**Escherichia coli hiuH (5-hydroxyisourate hydrolase)**

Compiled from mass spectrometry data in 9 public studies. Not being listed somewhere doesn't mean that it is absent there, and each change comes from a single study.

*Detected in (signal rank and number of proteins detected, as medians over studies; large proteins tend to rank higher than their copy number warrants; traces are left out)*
• biofilm  rank 710 of 1800 (1 study)
• cultured cells  rank 1400 of 2200 (3 studies, 1000 to 2000)
• cultured cells (Escherichia coli with Escherichia phage hildybeyeler)  rank 1500 of 2400 (1 study)

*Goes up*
• Escherichia coli K-12 cells | valine added vs no addition, editing-deficient IleRS with clpB deletion | 37× (n=4)
• Escherichia coli K-12 cells | valine added vs no addition, editing-deficient IleRS | 16× (n=4)
• uropathogenic Escherichia coli CFT073 cells grown in MOPS glucose minimal medium | fur deletion vs wild type, anaerobic growth | 1.9× (n=3)
• Escherichia coli cells grown in M9 minimal medium | strain LY177 vs strain BW25113, both in glucose | 2.1× (n=3)
• Escherichia coli K-12 MG1655 cells in late stationary phase LB culture | tsp deletion vs wild type | 3.2× (n=3)

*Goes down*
• uropathogenic Escherichia coli CFT073 cells grown in MOPS glucose minimal medium | aerobic vs anaerobic growth, wild type | 3.3× (n=3)
• Escherichia coli cells grown in M9 minimal medium | glucose plus L-arginine vs glucose only, strain LY177 | 2.9× (n=3)
• Escherichia coli cells grown in M9 minimal medium | glucose plus casamino acids vs glucose only, strain LY177 | quantified only in LY177 glucose (n=3)